# RBM8A (RNA-binding protein 8A) in Chlorocebus sabaeus

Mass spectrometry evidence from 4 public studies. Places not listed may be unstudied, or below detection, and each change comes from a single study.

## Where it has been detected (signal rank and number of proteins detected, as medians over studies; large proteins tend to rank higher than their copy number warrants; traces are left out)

* COS-7 cells [#560 of 7900 (1 study)]
* Vero E6 cells (Chlorocebus sabaeus with Severe acute respiratory syndrome coronavirus 2) [#730 of 4400 (3 studies, 690 to 1400)]
* Vero E6 cells [#1600 of 6100 (1 study)]